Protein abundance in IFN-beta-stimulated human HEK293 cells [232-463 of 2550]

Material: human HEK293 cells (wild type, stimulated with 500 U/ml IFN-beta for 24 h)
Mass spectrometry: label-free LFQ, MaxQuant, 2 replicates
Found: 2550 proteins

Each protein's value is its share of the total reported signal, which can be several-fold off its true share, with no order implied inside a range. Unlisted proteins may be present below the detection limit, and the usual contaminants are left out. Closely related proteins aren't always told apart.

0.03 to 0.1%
ACAT2 (Acetyl-CoA acetyltransferase, cytosolic)
ACTR1A (Alpha-centractin)
ACTR3 (Actin-related protein 3)
AFDN (Afadin)
AHCY (Adenosylhomocysteinase)
AHSA1 (Activator of 90 kDa heat shock protein ATPase homolog 1)
AIFM1 (Apoptosis-inducing factor 1, mitochondrial)
ALDH7A1 (Alpha-aminoadipic semialdehyde dehydrogenase)
ANP32B (Acidic leucine-rich nuclear phosphoprotein 32 family member B)
ANP32E (Acidic leucine-rich nuclear phosphoprotein 32 family member E)
ANXA5 (Annexin A5)
ANXA6 (Annexin A6)
AP2B1 (AP-2 complex subunit beta)
APRT (Adenine phosphoribosyltransferase)
ARF1/ARF3 (ADP-ribosylation factor 1)
ARPC4 (Actin-related protein 2/3 complex subunit 4)
ATIC (Bifunctional purine biosynthesis protein ATIC)
ATP1A1 (Sodium/potassium-transporting ATPase subunit alpha-1)
ATP2A2 (Sarcoplasmic/endoplasmic reticulum calcium ATPase 2)
ATP5F1C (ATP synthase F(1) complex subunit gamma, mitochondrial)
ATP5F1D (ATP synthase F(1) complex subunit delta, mitochondrial)
ATP5PO (ATP synthase peripheral stalk subunit OSCP, mitochondrial)
BASP1 (Brain acid soluble protein 1)
BTF3 (Transcription factor BTF3)
CACYBP (Calcyclin-binding protein)
CAD (Multifunctional protein CAD)
CAND1 (Cullin-associated NEDD8-dissociated protein 1)
CAPZA1 (F-actin-capping protein subunit alpha-1)
CAPZB (F-actin-capping protein subunit beta)
CASK (Peripheral plasma membrane protein CASK)
CBR1 (Carbonyl reductase [NADPH] 1)
CBX3 (Chromobox protein homolog 3)
CDC42 (Cell division control protein 42 homolog)
CFL2 (Cofilin-2)
CKMT1A (Creatine kinase U-type, mitochondrial)
CNDP2 (Cytosolic non-specific dipeptidase)
CNOT3 (CCR4-NOT transcription complex subunit 3)
CPSF6 (Cleavage and polyadenylation specificity factor subunit 6)
CS (Citrate synthase, mitochondrial)
CSTB (Cystatin-B)
CTPS1 (CTP synthase 1)
CYB5R3 (NADH-cytochrome b5 reductase 3)
CYCS (Cytochrome c)
DARS1 (Aspartate--tRNA ligase, cytoplasmic)
DAZAP1 (DAZ-associated protein 1)
DBN1 (Drebrin)
DDB1 (DNA damage-binding protein 1)
DDT/DDTL (D-dopachrome decarboxylase)
DDX1 (ATP-dependent RNA helicase DDX1)
DDX17 (Probable ATP-dependent RNA helicase DDX17)
DDX21 (Nucleolar RNA helicase 2)
DDX3X/DDX3Y (ATP-dependent RNA helicase DDX3X)
DLD (Dihydrolipoyl dehydrogenase, mitochondrial)
DYNC1H1 (Cytoplasmic dynein 1 heavy chain 1)
ECHS1 (Enoyl-CoA hydratase, mitochondrial)
EEF1B2 (Elongation factor 1-beta)
EFTUD2 (116 kDa U5 small nuclear ribonucleoprotein component)
EIF1 (Eukaryotic translation initiation factor 1)
EIF2S3/EIF2S3B (Eukaryotic translation initiation factor 2 subunit 3)
EIF3A (Eukaryotic translation initiation factor 3 subunit A)
EIF3B (Eukaryotic translation initiation factor 3 subunit B)
EIF3C/EIF3CL (Eukaryotic translation initiation factor 3 subunit C)
EIF3G (Eukaryotic translation initiation factor 3 subunit G)
EIF3I (Eukaryotic translation initiation factor 3 subunit I)
EIF4A3 (Eukaryotic initiation factor 4A-III)
EIF4H (Eukaryotic translation initiation factor 4H)
ELAVL1 (ELAV-like protein 1)
ELOB (Elongin-B)
EPRS1 (Bifunctional glutamate/proline--tRNA ligase)
ERH (Enhancer of rudimentary homolog)
ESYT1 (Extended synaptotagmin-1)
ETFA (Electron transfer flavoprotein subunit alpha, mitochondrial)
FABP5 (Fatty acid-binding protein 5)
FBL (rRNA 2'-O-methyltransferase fibrillarin)
FKBP1A (Peptidyl-prolyl cis-trans isomerase FKBP1A)
FKBP3 (Peptidyl-prolyl cis-trans isomerase FKBP3)
FKBP4 (Peptidyl-prolyl cis-trans isomerase FKBP4)
FLNB (Filamin-B)
FSCN1 (Fascin)
FUS (RNA-binding protein FUS)
GANAB (Neutral alpha-glucosidase AB)
GART (Trifunctional purine biosynthetic protein adenosine-3)
GATD3 (Glutamine amidotransferase-like class 1 domain-containing protein 3, mitochondrial)
GDI1 (Rab GDP dissociation inhibitor alpha)
GLOD4 (Glyoxalase domain-containing protein 4)
GNAI2 (Guanine nucleotide-binding protein G(i) subunit alpha-2)
GNB1 (Guanine nucleotide-binding protein G(I)/G(S)/G(T) subunit beta-1)
GNB2 (Guanine nucleotide-binding protein G(I)/G(S)/G(T) subunit beta-2)
GOT2 (Aspartate aminotransferase, mitochondrial)
GSTO1 (Glutathione S-transferase omega-1)
H1-0 (Histone H1.0)
HACD3 (Very-long-chain (3R)-3-hydroxyacyl-CoA dehydratase 3)
HMGB2 (High mobility group protein B2)
HMGB3 (High mobility group protein B3)
HNRNPAB (Heterogeneous nuclear ribonucleoprotein A/B)
HNRNPDL (Heterogeneous nuclear ribonucleoprotein D-like)
HNRNPF (Heterogeneous nuclear ribonucleoprotein F)
HNRNPH3 (Heterogeneous nuclear ribonucleoprotein H3)
HNRNPR (Heterogeneous nuclear ribonucleoprotein R)
HPRT1 (Hypoxanthine-guanine phosphoribosyltransferase)
HSD17B10 (3-hydroxyacyl-CoA dehydrogenase type-2)
HSD17B4 (Peroxisomal multifunctional enzyme type 2)
HSPA4 (Heat shock 70 kDa protein 4)
IMPDH2 (Inosine-5'-monophosphate dehydrogenase 2)
ISYNA1 (Inositol-3-phosphate synthase 1)
JPT1 (Jupiter microtubule associated homolog 1)
KHDRBS1 (KH domain-containing, RNA-binding, signal transduction-associated protein 1)
KRT18 (Keratin, type I cytoskeletal 18)
KTN1 (Kinectin)
LAMP2 (Lysosome-associated membrane glycoprotein 2)
LMNA (Prelamin-A/C)
LRPPRC (Leucine-rich PPR motif-containing protein, mitochondrial)
LRWD1 (Leucine-rich repeat and WD repeat-containing protein 1)
LTA4H (Leukotriene A-4 hydrolase)
MARCKS (Myristoylated alanine-rich C-kinase substrate)
MARCKSL1 (MARCKS-related protein)
MARS1 (Methionine--tRNA ligase, cytoplasmic)
MCM2 (DNA replication licensing factor MCM2)
MCM3 (DNA replication licensing factor MCM3)
MCM4 (DNA replication licensing factor MCM4)
MCM5 (DNA replication licensing factor MCM5)
MCM6 (DNA replication licensing factor MCM6)
MCM7 (DNA replication licensing factor MCM7)
MT-CO2 (Cytochrome c oxidase subunit 2)
MTHFD1 (C-1-tetrahydrofolate synthase, cytoplasmic)
MYH10 (Myosin-10)
MYL12A/MYL12B/MYL9 (Myosin regulatory light chain 12A)
NAP1L1 (Nucleosome assembly protein 1-like 1)
NASP (Nuclear autoantigenic sperm protein)
NAXE (NAD(P)H-hydrate epimerase)
NEDD8 (Ubiquitin-like protein NEDD8)
NPEPPS (Puromycin-sensitive aminopeptidase)
NUCKS1 (Nuclear ubiquitous casein and cyclin-dependent kinase substrate 1)
NUDC (Nuclear migration protein nudC)
OAT (Ornithine aminotransferase, mitochondrial)
OLA1 (Obg-like ATPase 1)
PABPC1 (Polyadenylate-binding protein 1)
PAICS (Bifunctional phosphoribosylaminoimidazole carboxylase/phosphoribosylaminoimidazole succinocarboxamide synthetase)
PCMT1 (Protein-L-isoaspartate(D-aspartate) O-methyltransferase)
PDCD5 (Programmed cell death protein 5)
PFKP (ATP-dependent 6-phosphofructokinase, platelet type)
PGD (6-phosphogluconate dehydrogenase, decarboxylating)
PPP1CC (Serine/threonine-protein phosphatase PP1-gamma catalytic subunit)
PRDX4 (Peroxiredoxin-4)
PRKCSH (Glucosidase 2 subunit beta)
PRKDC (DNA-dependent protein kinase catalytic subunit)
PRPS1 (Ribose-phosphate pyrophosphokinase 1)
PSMA2 (Proteasome subunit alpha type-2)
PSMA3 (Proteasome subunit alpha type-3)
PSMA4 (Proteasome subunit alpha type-4)
PSMA5 (Proteasome subunit alpha type-5)
PSMA6 (Proteasome subunit alpha type-6)
PSMA7/PSMA8 (Proteasome subunit alpha type-7)
PSMB1 (Proteasome subunit beta type-1)
PSMB5 (Proteasome subunit beta type-5)
PSMB6 (Proteasome subunit beta type-6)
PSMC4 (26S proteasome regulatory subunit 6B)
PSMC5 (26S proteasome regulatory subunit 8)
PSMC6 (26S proteasome regulatory subunit 10B)
PSMD1 (26S proteasome non-ATPase regulatory subunit 1)
PSMD11 (26S proteasome non-ATPase regulatory subunit 11)
PSMD13 (26S proteasome non-ATPase regulatory subunit 13)
PSMD3 (26S proteasome non-ATPase regulatory subunit 3)
PSME2 (Proteasome activator complex subunit 2)
PSME3 (Proteasome activator complex subunit 3)
PUF60 (Poly(U)-binding-splicing factor PUF60)
RAB5C (Ras-related protein Rab-5C)
RAB6B/RAB6A/RAB39A (Ras-related protein Rab-6B)
RAB7A (Ras-related protein Rab-7a)
RALY (RNA-binding protein Raly)
RAP1B/RAP1BL/RAP1A (Ras-related protein Rap-1b)
RARS1 (Arginine--tRNA ligase, cytoplasmic)
RBBP4 (Histone-binding protein RBBP4)
RBBP7 (Histone-binding protein RBBP7)
RNH1 (Ribonuclease inhibitor)
RPL13A/RPL13AP3 (Large ribosomal subunit protein uL13)
RPL26L1/RPL26 (Ribosomal protein uL24-like)
RPL28 (Large ribosomal subunit protein eL28)
RPL32 (Large ribosomal subunit protein eL32)
RPL35 (Large ribosomal subunit protein uL29)
RPL9 (Large ribosomal subunit protein uL6)
RPN1 (Dolichyl-diphosphooligosaccharide--protein glycosyltransferase subunit 1)
RPN2 (Dolichyl-diphosphooligosaccharide--protein glycosyltransferase subunit 2)
RPS17 (Small ribosomal subunit protein eS17)
RPS21 (Small ribosomal subunit protein eS21)
RPS27 (Small ribosomal subunit protein eS27)
RUVBL1 (RuvB-like 1)
S100A11 (Protein S100-A11)
SAR1B (Small COPII coat GTPase SAR1B)
SERPINH1 (Serpin H1)
SF3B2 (Splicing factor 3B subunit 2)
SLC25A11 (Mitochondrial 2-oxoglutarate/malate carrier protein)
SMARCE1 (SWI/SNF-related matrix-associated actin-dependent regulator of chromatin subfamily E member 1)
SND1 (Staphylococcal nuclease domain-containing protein 1)
SNRNP200 (U5 small nuclear ribonucleoprotein 200 kDa helicase)
SNRPD3 (Small nuclear ribonucleoprotein Sm D3)
SNRPN/SNRPB (Small nuclear ribonucleoprotein-associated protein N)
SPTAN1 (Spectrin alpha chain, non-erythrocytic 1)
SRSF2 (Serine/arginine-rich splicing factor 2)
SRSF6 (Serine/arginine-rich splicing factor 6)
SRSF7 (Serine/arginine-rich splicing factor 7)
SRSF9 (Serine/arginine-rich splicing factor 9)
SSB (Lupus La protein)
SSRP1 (FACT complex subunit SSRP1)
ST13/ST13P4/ST13P5 (Hsc70-interacting protein)
STIP1 (Stress-induced-phosphoprotein 1)
SUB1 (Activated RNA polymerase II transcriptional coactivator p15)
SUPT16H (FACT complex subunit SPT16)
TALDO1 (Transaldolase)
TARS1 (Threonine--tRNA ligase 1, cytoplasmic)
TBCB (Tubulin-folding cofactor B)
TLN1 (Talin-1)
TMPO (Lamina-associated polypeptide 2, isoform alpha)
TPM4/TPM2 (Tropomyosin alpha-4 chain)
TRIM28 (Transcription intermediary factor 1-beta)
TSN (Translin)
TUBB6 (Tubulin beta-6 chain)
TXNL1 (Thioredoxin-like protein 1)
U2AF1/U2AF1L4 (Splicing factor U2AF 35 kDa subunit)
UBA2 (SUMO-activating enzyme subunit 2)
UBE2L3 (Ubiquitin-conjugating enzyme E2 L3)
UBE2N (Ubiquitin-conjugating enzyme E2 N)
UBE2V2 (Ubiquitin-conjugating enzyme E2 variant 2)
USP14 (Ubiquitin carboxyl-terminal hydrolase 14)
VCL (Vinculin)
VDAC3 (Non-selective voltage-gated ion channel VDAC3)
WARS1 (Tryptophan--tRNA ligase, cytoplasmic)
XPO1 (Exportin-1)
YBX3 (Y-box-binding protein 3)
YWHAB (14-3-3 protein beta/alpha)
YWHAG (14-3-3 protein gamma)
ZNF292 (Zinc finger protein 292)